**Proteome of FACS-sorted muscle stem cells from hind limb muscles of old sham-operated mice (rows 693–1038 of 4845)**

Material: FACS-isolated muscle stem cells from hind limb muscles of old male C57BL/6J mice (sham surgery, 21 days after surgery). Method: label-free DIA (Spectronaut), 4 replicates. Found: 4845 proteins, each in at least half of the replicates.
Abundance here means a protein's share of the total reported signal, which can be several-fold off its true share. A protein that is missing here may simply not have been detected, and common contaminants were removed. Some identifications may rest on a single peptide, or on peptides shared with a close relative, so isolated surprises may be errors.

rank,gene,protein,amount (%),seen_in
693,Nup155,Nuclear pore complex protein Nup155,0.026,4/4
694,Cand1,Cullin-associated NEDD8-dissociated protein 1,0.026,4/4
695,Pcp4l1,Purkinje cell protein 4-like protein 1,0.025,4/4
696,Atp2a2,Sarcoplasmic/endoplasmic reticulum calcium ATPase 2,0.025,4/4
697,Magoh,Protein mago nashi homolog,0.025,4/4
698,Ergic1,Endoplasmic reticulum-Golgi intermediate compartment protein 1,0.025,4/4
699,Map1lc3a,Microtubule-associated protein 1 light chain 3 alpha,0.025,4/4
700,Qdpr,Dihydropteridine reductase,0.025,4/4
701,Eif2s1,Eukaryotic translation initiation factor 2 subunit 1,0.025,4/4
702,Irf3,Interferon regulatory factor 3,0.025,4/4
703,Slc25a24,Mitochondrial adenyl nucleotide antiporter SLC25A24,0.025,4/4
704,Myadm,Myeloid-associated differentiation marker,0.025,4/4
705,Adamts5,A disintegrin and metalloproteinase with thrombospondin motifs 5,0.025,4/4
706,Tubg1,Tubulin gamma-1 chain,0.025,4/4
707,Adipoq,Adiponectin,0.025,4/4
708,Ppid,Peptidyl-prolyl cis-trans isomerase D,0.025,4/4
709,Sfxn3,Sideroflexin-3,0.025,4/4
710,Vars1,Valine--tRNA ligase,0.025,4/4
711,Sucla2,"Succinate--CoA ligase [ADP-forming] subunit beta, mitochondrial",0.025,4/4
712,Rps15,Small ribosomal subunit protein uS19,0.025,4/4
713,U2af2,Splicing factor U2AF 65 kDa subunit,0.025,4/4
714,Naalad2,N-acetylated-alpha-linked acidic dipeptidase 2,0.025,4/4
715,Ppp2r2a,Serine/threonine-protein phosphatase 2A 55 kDa regulatory subunit B alpha isoform,0.025,4/4
716,Ndufa8,NADH dehydrogenase [ubiquinone] 1 alpha subcomplex subunit 8,0.025,4/4
717,Pmm2,Phosphomannomutase 2,0.025,4/4
718,Akap12,A-kinase anchor protein 12,0.024,4/4
719,Rab5b,Ras-related protein Rab-5B,0.024,4/4
720,Ehd4,EH domain-containing protein 4,0.024,4/4
721,Epdr1,Mammalian ependymin-related protein 1,0.024,4/4
722,Snrpd1,Small nuclear ribonucleoprotein Sm D1,0.024,4/4
723,Snx6,Sorting nexin-6,0.024,4/4
724,Eml2,Echinoderm microtubule-associated protein-like 2,0.024,4/4
725,Blvra,Biliverdin reductase A,0.024,4/4
726,Ndufb3,NADH dehydrogenase [ubiquinone] 1 beta subcomplex subunit 3,0.024,4/4
727,Txnl1,Thioredoxin-like protein 1,0.024,4/4
728,Rps28,Small ribosomal subunit protein eS28,0.024,4/4
729,Srl,Sarcalumenin,0.024,4/4
730,Ppp1cb,Serine/threonine-protein phosphatase PP1-beta catalytic subunit,0.024,4/4
731,Cyp4b1,Cytochrome P450 4B1,0.024,4/4
732,Dbi,Acyl-CoA-binding protein,0.024,4/4
733,Srrt,Serrate RNA effector molecule homolog,0.024,4/4
734,Elob,Elongin-B,0.024,4/4
735,Myh7b,Myosin-7B,0.024,4/4
736,Tmed9,Transmembrane emp24 domain-containing protein 9,0.024,4/4
737,Ak1,Adenylate kinase isoenzyme 1,0.024,4/4
738,Rab18,Ras-related protein Rab-18,0.024,4/4
739,Adk,Adenosine kinase,0.024,4/4
740,Smc3,Structural maintenance of chromosomes protein 3,0.024,4/4
741,Hcfc1,Host cell factor 1,0.024,4/4
742,Prpf19,Pre-mRNA-processing factor 19,0.024,4/4
743,Ndufa2,NADH dehydrogenase [ubiquinone] 1 alpha subcomplex subunit 2,0.024,4/4
744,Slmap,Sarcolemmal membrane-associated protein,0.024,4/4
745,Top2b,DNA topoisomerase 2-beta,0.024,4/4
746,Gstm5,Glutathione S-transferase Mu 5,0.024,4/4
747,Alyref,THO complex subunit 4,0.024,4/4
748,Ndufs3,"NADH dehydrogenase [ubiquinone] iron-sulfur protein 3, mitochondrial",0.024,4/4
749,Rps26,Small ribosomal subunit protein eS26,0.024,4/4
750,Cltb,Clathrin light chain B,0.023,4/4
751,Acad9,"Complex I assembly factor ACAD9, mitochondrial",0.023,4/4
752,Map1b,Microtubule-associated protein 1B,0.023,4/4
753,Snrpa1,U2 small nuclear ribonucleoprotein A',0.023,4/4
754,Khdrbs1,"KH domain-containing, RNA-binding, signal transduction-associated protein 1",0.023,4/4
755,Nedd8,Ubiquitin-like protein NEDD8,0.023,4/4
756,Casq2,Calsequestrin-2,0.023,4/4
757,Rab6b,Ras-related protein Rab-6B,0.023,4/4
758,Atp1b3,Sodium/potassium-transporting ATPase subunit beta-3,0.023,4/4
759,Sorbs2,Sorbin and SH3 domain-containing protein 2,0.023,4/4
760,Smc1a,Structural maintenance of chromosomes protein 1A,0.023,4/4
761,Mvp,Major vault protein,0.023,4/4
762,Txndc17,Thioredoxin domain-containing protein 17,0.023,4/4
763,Luc7l2,Putative RNA-binding protein Luc7-like 2,0.023,4/4
764,Susd2,Sushi domain-containing protein 2,0.023,4/4
765,Fubp1,Far upstream element-binding protein 1,0.023,4/4
766,Ruvbl1,RuvB-like 1,0.023,4/4
767,Ddb1,DNA damage-binding protein 1,0.023,4/4
768,Dnpep,Aspartyl aminopeptidase,0.023,4/4
769,Rtcb,RNA-splicing ligase RtcB homolog,0.023,4/4
770,U2af1,Splicing factor U2AF 35 kDa subunit,0.023,4/4
771,Abhd14b,Putative protein-lysine deacylase ABHD14B,0.023,4/4
772,Pccb,"Propionyl-CoA carboxylase beta chain, mitochondrial",0.023,4/4
773,Psma3,Proteasome subunit alpha type-3,0.023,4/4
774,Skp1,S-phase kinase-associated protein 1,0.023,4/4
775,Actn2,Alpha-actinin-2,0.023,4/4
776,Ttc23,Tetratricopeptide repeat protein 23,0.023,4/4
777,Rab2a,Ras-related protein Rab-2A,0.023,4/4
778,Copz1,Coatomer subunit zeta-1,0.023,4/4
779,Ndufs4,"NADH dehydrogenase [ubiquinone] iron-sulfur protein 4, mitochondrial",0.023,4/4
780,Ubfd1,Ubiquitin domain-containing protein UBFD1,0.023,4/4
781,Eef1a2,Elongation factor 1-alpha 2,0.022,4/4
782,Psip1,PC4 and SFRS1-interacting protein,0.022,4/4
783,Hm13,Signal peptide peptidase,0.022,4/4
784,Cttn,Src substrate cortactin,0.022,4/4
785,Tnpo1,Transportin-1,0.022,4/4
786,Fabp3,"Fatty acid-binding protein, heart",0.022,4/4
787,Coro1c,Coronin-1C,0.022,4/4
788,Acly,ATP-citrate synthase,0.022,4/4
789,Prrx1,Paired mesoderm homeobox protein 1,0.022,3/4
790,Ndufv2,"NADH dehydrogenase [ubiquinone] flavoprotein 2, mitochondrial",0.022,4/4
791,Rpl30,Large ribosomal subunit protein eL30,0.022,4/4
792,Cox5a,"Cytochrome c oxidase subunit 5A, mitochondrial",0.022,4/4
793,Clic4,Chloride intracellular channel protein 4,0.022,4/4
794,Psmb4,Proteasome subunit beta type-4,0.022,4/4
795,Mybbp1a,Myb-binding protein 1A,0.022,4/4
796,Ptpa,Serine/threonine-protein phosphatase 2A activator,0.022,4/4
797,Fam98b,Protein FAM98B,0.022,4/4
798,Mapre2,Microtubule-associated protein RP/EB family member 2,0.022,4/4
799,Mtpn,Myotrophin,0.022,4/4
800,Pnkp,Bifunctional polynucleotide phosphatase/kinase,0.022,4/4
801,Gucy1a1,Guanylate cyclase soluble subunit alpha-1,0.022,4/4
802,Sec61b,Protein transport protein Sec61 subunit beta,0.022,4/4
803,Srm,Spermidine synthase,0.022,4/4
804,D8Ertd738e,Leydig cell tumor 10 kDa protein homolog,0.022,4/4
805,Pogz,Pogo transposable element with ZNF domain,0.022,4/4
806,Dbt,"Lipoamide acyltransferase component of branched-chain alpha-keto acid dehydrogenase complex, mitochondrial",0.022,4/4
807,Ostc,Oligosaccharyltransferase complex subunit OSTC,0.022,4/4
808,Entpd2,Ectonucleoside triphosphate diphosphohydrolase 2,0.022,4/4
809,Hspb1,Heat shock protein beta-1,0.022,4/4
810,Dctn2,Dynactin subunit 2,0.022,4/4
811,Ddx3x,ATP-dependent RNA helicase DDX3X,0.021,4/4
812,Ufd1,Ubiquitin recognition factor in ER-associated degradation protein 1,0.021,4/4
813,Actr1b,Beta-centractin,0.021,4/4
814,Pdha1,"Pyruvate dehydrogenase E1 component subunit alpha, somatic form, mitochondrial",0.021,4/4
815,Psma6,Proteasome subunit alpha type-6,0.021,4/4
816,Jup,Junction plakoglobin,0.021,4/4
817,Creb1,Cyclic AMP-responsive element-binding protein 1,0.021,4/4
818,Ckap4,Cytoskeleton-associated protein 4,0.021,4/4
819,Hsd17b11,Estradiol 17-beta-dehydrogenase 11,0.021,4/4
820,Arpc5,Actin-related protein 2/3 complex subunit 5,0.021,4/4
821,Ap2s1,AP-2 complex subunit sigma,0.021,4/4
822,Lman2,Vesicular integral-membrane protein VIP36,0.021,4/4
823,Prpf8,Pre-mRNA-processing-splicing factor 8,0.021,4/4
824,Ptbp3,Polypyrimidine tract-binding protein 3,0.021,4/4
825,Actr3,Actin-related protein 3,0.021,4/4
826,Idh1,Isocitrate dehydrogenase [NADP] cytoplasmic,0.021,4/4
827,Txndc5,Thioredoxin domain-containing protein 5,0.021,4/4
828,Srsf5,Serine/arginine-rich splicing factor 5,0.021,4/4
829,Ganab,Neutral alpha-glucosidase AB,0.021,4/4
830,Atl3,Atlastin-3,0.021,4/4
831,Ehd3,EH domain-containing protein 3,0.021,4/4
832,Cavin3,Caveolae-associated protein 3,0.021,4/4
833,Erlin2,Erlin-2,0.021,4/4
834,Tuba1a,Tubulin alpha-1A chain,0.021,4/4
835,Rps21,Small ribosomal subunit protein eS21,0.021,4/4
836,Thy1,Thy-1 membrane glycoprotein,0.021,4/4
837,Btf3l4,Transcription factor BTF3 homolog 4,0.021,4/4
838,Abcb7,"Iron-sulfur clusters transporter ABCB7, mitochondrial",0.021,4/4
839,Rela,Transcription factor p65,0.021,4/4
840,Cygb,Cytoglobin,0.021,4/4
841,Chodl,Chondrolectin,0.021,4/4
842,Chlsn,Cholesin,0.021,4/4
843,Atp1b1,Sodium/potassium-transporting ATPase subunit beta-1,0.021,4/4
844,Grhpr,Glyoxylate reductase/hydroxypyruvate reductase,0.021,4/4
845,Ndufa7,NADH dehydrogenase [ubiquinone] 1 alpha subcomplex subunit 7,0.021,4/4
846,Hnrnpf,Heterogeneous nuclear ribonucleoprotein F,0.021,4/4
847,Anpep,Aminopeptidase N,0.021,4/4
848,Tcp1,T-complex protein 1 subunit alpha,0.021,4/4
849,Atp2b1,Plasma membrane calcium-transporting ATPase 1,0.02,4/4
850,Cyp20a1,Cytochrome P450 20A1,0.02,4/4
851,Cpsf6,Cleavage and polyadenylation specificity factor subunit 6,0.02,4/4
852,Josd1,Josephin-1,0.02,4/4
853,Bclaf1,Bcl-2-associated transcription factor 1,0.02,4/4
854,Ass1,Argininosuccinate synthase,0.02,4/4
855,Cct6a,T-complex protein 1 subunit zeta,0.02,4/4
856,Glrx3,Glutaredoxin-3,0.02,4/4
857,Sec23a,Protein transport protein Sec23A,0.02,4/4
858,Myg1,MYG1 exonuclease,0.02,4/4
859,Cd9,CD9 antigen,0.02,4/4
860,Chmp4b,Charged multivesicular body protein 4b,0.02,4/4
861,Pfas,Phosphoribosylformylglycinamidine synthase,0.02,4/4
862,Pgd,"6-phosphogluconate dehydrogenase, decarboxylating",0.02,4/4
863,Cryl1,Lambda-crystallin homolog,0.02,4/4
864,Acadsb,"Short/branched chain specific acyl-CoA dehydrogenase, mitochondrial",0.02,4/4
865,Anp32e,Acidic leucine-rich nuclear phosphoprotein 32 family member E,0.02,4/4
866,Pacsin3,Protein kinase C and casein kinase II substrate protein 3,0.02,4/4
867,Eif4a3,Eukaryotic initiation factor 4A-III,0.02,4/4
868,Snrnp70,U1 small nuclear ribonucleoprotein 70 kDa,0.02,4/4
869,Acot9,"Acyl-coenzyme A thioesterase 9, mitochondrial",0.02,4/4
870,Mtatp8,ATP synthase F(0) complex subunit 8,0.02,4/4
871,Pcyt1a,Choline-phosphate cytidylyltransferase A,0.02,4/4
872,Phf5a,PHD finger-like domain-containing protein 5A,0.02,4/4
873,Rcn1,Reticulocalbin-1,0.02,4/4
874,Hspa4,Heat shock 70 kDa protein 4,0.02,4/4
875,Clic1,Chloride intracellular channel protein 1,0.02,4/4
876,Arl6ip5,PRA1 family protein 3,0.02,4/4
877,Arid1a,AT-rich interactive domain-containing protein 1A,0.02,4/4
878,Pitrm1,"Presequence protease, mitochondrial",0.02,4/4
879,Ndufc2,NADH dehydrogenase [ubiquinone] 1 subunit C2,0.02,4/4
880,Rap1b,Ras-related protein Rap-1b,0.02,4/4
881,Tcea1,Transcription elongation factor A protein 1,0.02,4/4
882,Dars1,"Aspartate--tRNA ligase, cytoplasmic",0.02,4/4
883,Rbm8a,RNA-binding protein 8A,0.02,4/4
884,Dynll1,"Dynein light chain 1, cytoplasmic",0.019,4/4
885,Septin4,Septin-4,0.019,4/4
886,Eif2a,Eukaryotic translation initiation factor 2A,0.019,4/4
887,Sh3bgrl3,SH3 domain-binding glutamic acid-rich-like protein 3,0.019,4/4
888,Uba2,SUMO-activating enzyme subunit 2,0.019,4/4
889,Dynll2,"Dynein light chain 2, cytoplasmic",0.019,4/4
890,Dnm2,Dynamin-2,0.019,4/4
891,Acin1,Apoptotic chromatin condensation inducer in the nucleus,0.019,4/4
892,Nap1l4,Nucleosome assembly protein 1-like 4,0.019,4/4
893,Nap1l1,Nucleosome assembly protein 1-like 1,0.019,4/4
894,Acot1,Acyl-coenzyme A thioesterase 1,0.019,4/4
895,Mtrex,Exosome RNA helicase MTR4,0.019,4/4
896,Dhrs7,Dehydrogenase/reductase SDR family member 7,0.019,4/4
897,Ranbp1,Ran-specific GTPase-activating protein,0.019,4/4
898,Sbds,Ribosome maturation protein SBDS,0.019,4/4
899,Ndufab1,"Acyl carrier protein, mitochondrial",0.019,4/4
900,Dazap1,DAZ-associated protein 1,0.019,4/4
901,Enpep,Glutamyl aminopeptidase,0.019,4/4
902,Uggt1,UDP-glucose:glycoprotein glucosyltransferase 1,0.019,4/4
903,Dnajc8,DnaJ homolog subfamily C member 8,0.019,4/4
904,Ptgfrn,Prostaglandin F2 receptor negative regulator,0.019,4/4
905,Cse1l,Exportin-2,0.019,4/4
906,Plpbp,Pyridoxal phosphate homeostasis protein,0.019,4/4
907,Slc25a11,Mitochondrial 2-oxoglutarate/malate carrier protein,0.019,4/4
908,Cnpy2,Protein canopy homolog 2,0.019,4/4
909,Cpm,Carboxypeptidase M,0.019,4/4
910,Ddt,D-dopachrome decarboxylase,0.019,4/4
911,Pak2,Serine/threonine-protein kinase PAK 2,0.019,4/4
912,Lemd2,LEM domain-containing protein 2,0.019,4/4
913,Cd63,CD63 antigen,0.019,4/4
914,Tars1,"Threonine--tRNA ligase 1, cytoplasmic",0.019,4/4
915,Lrp1,Prolow-density lipoprotein receptor-related protein 1,0.019,4/4
916,Rbm14,RNA-binding protein 14,0.019,4/4
917,Thop1,Thimet oligopeptidase,0.019,4/4
918,Arcn1,Coatomer subunit delta,0.019,4/4
919,Dkc1,H/ACA ribonucleoprotein complex subunit DKC1,0.019,4/4
920,Eef1g,Elongation factor 1-gamma,0.019,4/4
921,Capn2,Calpain-2 catalytic subunit,0.019,4/4
922,Rars1,"Arginine--tRNA ligase, cytoplasmic",0.019,4/4
923,Ccar1,Cell division cycle and apoptosis regulator protein 1,0.019,4/4
924,Ywhah,14-3-3 protein eta,0.019,4/4
925,Higd1b,HIG1 domain family member 1B,0.019,4/4
926,Ago2,Protein argonaute-2,0.019,4/4
927,Sf3a3,Splicing factor 3A subunit 3,0.019,4/4
928,Pafah1b2,Platelet-activating factor acetylhydrolase IB subunit alpha2,0.019,4/4
929,Pdcd10,Programmed cell death protein 10,0.019,4/4
930,Rpl15,Large ribosomal subunit protein eL15,0.019,4/4
931,Ndufb8,"NADH dehydrogenase [ubiquinone] 1 beta subcomplex subunit 8, mitochondrial",0.019,4/4
932,Glyr1,Cytokine-like nuclear factor N-PAC,0.019,4/4
933,Acp1,Low molecular weight phosphotyrosine protein phosphatase,0.018,4/4
934,Add3,Gamma-adducin,0.018,4/4
935,Rpl36a,Large ribosomal subunit protein eL42,0.018,4/4
936,Psmb5,Proteasome subunit beta type-5,0.018,4/4
937,Dhcr24,Delta(24)-sterol reductase,0.018,4/4
938,Cobll1,Cordon-bleu protein-like 1,0.018,4/4
939,Cct5,T-complex protein 1 subunit epsilon,0.018,4/4
940,Tns2,Tensin-2,0.018,4/4
941,Puf60,Poly(U)-binding-splicing factor PUF60,0.018,4/4
942,Fkbp3,Peptidyl-prolyl cis-trans isomerase FKBP3,0.018,4/4
943,Rnps1,RNA-binding protein with serine-rich domain 1,0.018,4/4
944,Myo1b,Unconventional myosin-Ib,0.018,4/4
945,Spcs2,Signal peptidase complex subunit 2,0.018,4/4
946,Hsd17b12,Very-long-chain 3-oxoacyl-CoA reductase,0.018,4/4
947,Edf1,Endothelial differentiation-related factor 1,0.018,4/4
948,Tpp1,Tripeptidyl-peptidase 1,0.018,4/4
949,Pgm1,Phosphoglucomutase-1,0.018,4/4
950,Ddx6,Probable ATP-dependent RNA helicase DDX6,0.018,4/4
951,Lsm3,U6 snRNA-associated Sm-like protein LSm3,0.018,4/4
952,Rbms1,"RNA-binding motif, single-stranded-interacting protein 1",0.018,4/4
953,Txndc12,Thioredoxin domain-containing protein 12,0.018,4/4
954,Cmpk2,"UMP-CMP kinase 2, mitochondrial",0.018,4/4
955,Ndufb11,"NADH dehydrogenase [ubiquinone] 1 beta subcomplex subunit 11, mitochondrial",0.018,4/4
956,Sumo1,Small ubiquitin-related modifier 1,0.018,4/4
957,Vps35,Vacuolar protein sorting-associated protein 35,0.018,4/4
958,Erp29,Endoplasmic reticulum resident protein 29,0.018,4/4
959,Tmtc3,Protein O-mannosyl-transferase TMTC3,0.018,4/4
960,Aqp1,Aquaporin-1,0.018,4/4
961,Macrod1,ADP-ribose glycohydrolase MACROD1,0.018,4/4
962,Psmd11,26S proteasome non-ATPase regulatory subunit 11,0.018,4/4
963,Fasn,Fatty acid synthase,0.018,4/4
964,Ctnna1,Catenin alpha-1,0.018,4/4
965,Stx12,Syntaxin-12,0.018,4/4
966,Idh3g,"Isocitrate dehydrogenase [NAD] subunit gamma 1, mitochondrial",0.018,4/4
967,Sf3a1,Splicing factor 3A subunit 1,0.018,4/4
968,Psmb7,Proteasome subunit beta type-7,0.018,4/4
969,Fech,"Ferrochelatase, mitochondrial",0.018,4/4
970,Tpr,Nucleoprotein TPR,0.018,4/4
971,Arpc1b,Actin-related protein 2/3 complex subunit 1B,0.018,4/4
972,Sap18,Histone deacetylase complex subunit SAP18,0.018,4/4
973,Nsfl1c,NSFL1 cofactor p47,0.018,4/4
974,Pabpn1,Polyadenylate-binding protein 2,0.018,4/4
975,Nars1,"Asparagine--tRNA ligase, cytoplasmic",0.018,4/4
976,Gucy1b1,Guanylate cyclase soluble subunit beta-1,0.018,4/4
977,Nop58,Nucleolar protein 58,0.018,4/4
978,Pcnp,PEST proteolytic signal-containing nuclear protein,0.018,4/4
979,Iqgap1,Ras GTPase-activating-like protein IQGAP1,0.018,4/4
980,Rpl18a,Large ribosomal subunit protein eL20,0.018,4/4
981,Odf2,Outer dense fiber protein 2,0.018,4/4
982,Vma21,Vacuolar ATPase assembly integral membrane protein Vma21,0.018,4/4
983,Ppp1r2,Protein phosphatase inhibitor 2,0.018,4/4
984,Pgrmc2,Membrane-associated progesterone receptor component 2,0.018,4/4
985,Ndufv3,"NADH dehydrogenase [ubiquinone] flavoprotein 3, mitochondrial",0.017,4/4
986,Sephs1,"Selenide, water dikinase 1",0.017,4/4
987,Cog5,Conserved oligomeric Golgi complex subunit 5,0.017,4/4
988,Itpa,Inosine triphosphate pyrophosphatase,0.017,4/4
989,Lman1,Protein ERGIC-53,0.017,4/4
990,Psmd8,26S proteasome non-ATPase regulatory subunit 8,0.017,4/4
991,Samhd1,Deoxynucleoside triphosphate triphosphohydrolase SAMHD1,0.017,4/4
992,Copg1,Coatomer subunit gamma-1,0.017,4/4
993,Mtch2,Mitochondrial carrier homolog 2,0.017,4/4
994,Sacm1l,Phosphatidylinositol-3-phosphatase SAC1,0.017,4/4
995,Vwa8,von Willebrand factor A domain-containing protein 8,0.017,4/4
996,Tra2b,Transformer-2 protein homolog beta,0.017,4/4
997,Uba1y,Ubiquitin-like modifier-activating enzyme 1 Y,0.017,3/4
998,Dag1,Dystroglycan 1,0.017,4/4
999,Vps13c,Intermembrane lipid transfer protein VPS13C,0.017,4/4
1000,Sorbs3,Vinexin,0.017,4/4
1001,Mapre3,Microtubule-associated protein RP/EB family member 3,0.017,4/4
1002,Nono,Non-POU domain-containing octamer-binding protein,0.017,4/4
1003,Bcat2,"Branched-chain-amino-acid aminotransferase, mitochondrial",0.017,4/4
1004,Rab6a,Ras-related protein Rab-6A,0.017,4/4
1005,Snrpb/Snrpn,Small nuclear ribonucleoprotein-associated protein B,0.017,4/4
1006,Eppk1,Epiplakin,0.017,4/4
1007,Aprt,Adenine phosphoribosyltransferase,0.017,4/4
1008,Psmc2,26S proteasome regulatory subunit 7,0.017,4/4
1009,Stt3a,Dolichyl-diphosphooligosaccharide--protein glycosyltransferase subunit STT3A,0.017,4/4
1010,Lsm6,U6 snRNA-associated Sm-like protein LSm6,0.017,4/4
1011,Bicdl2,BICD family-like cargo adapter 2,0.017,4/4
1012,G3bp1,Ras GTPase-activating protein-binding protein 1,0.017,4/4
1013,Ola1,Obg-like ATPase 1,0.017,4/4
1014,Pdcd6ip,Programmed cell death 6-interacting protein,0.017,4/4
1015,H6pd,GDH/6PGL endoplasmic bifunctional protein,0.017,4/4
1016,Mfsd10,Major facilitator superfamily domain-containing protein 10,0.017,4/4
1017,Nherf1,Na(+)/H(+) exchange regulatory cofactor NHE-RF1,0.017,4/4
1018,Rad21,Double-strand-break repair protein rad21 homolog,0.017,4/4
1019,Snx12,Sorting nexin-12,0.017,4/4
1020,Sgta,Small glutamine-rich tetratricopeptide repeat-containing protein alpha,0.017,4/4
1021,Otub1,Ubiquitin thioesterase OTUB1,0.017,4/4
1022,Smarca5,SWI/SNF-related matrix-associated actin-dependent regulator of chromatin subfamily A member 5,0.017,4/4
1023,Cggbp1,CGG triplet repeat-binding protein 1,0.017,4/4
1024,Bcap31,B-cell receptor-associated protein 31,0.017,4/4
1025,Gng12,Guanine nucleotide-binding protein G(I)/G(S)/G(O) subunit gamma-12,0.017,4/4
1026,RTRAF,"RNA transcription, translation and transport factor protein",0.017,4/4
1027,Abca8b,ABC-type organic anion transporter ABCA8B,0.017,4/4
1028,Erp44,Endoplasmic reticulum resident protein 44,0.017,4/4
1029,Rad23a,UV excision repair protein RAD23 homolog A,0.017,4/4
1030,Snd1,Staphylococcal nuclease domain-containing protein 1,0.017,4/4
1031,Aco1,Cytoplasmic aconitate hydratase,0.017,4/4
1032,Tbca,Tubulin-specific chaperone A,0.017,4/4
1033,Luc7l3,Luc7-like protein 3,0.017,4/4
1034,Rbm25,RNA-binding protein 25,0.016,4/4
1035,Hmgb3,High mobility group protein B3,0.016,4/4
1036,Ppp6c,Serine/threonine-protein phosphatase 6 catalytic subunit,0.016,4/4
1037,Cpne3,Copine-3,0.016,4/4
1038,Asah1,Acid ceramidase,0.016,4/4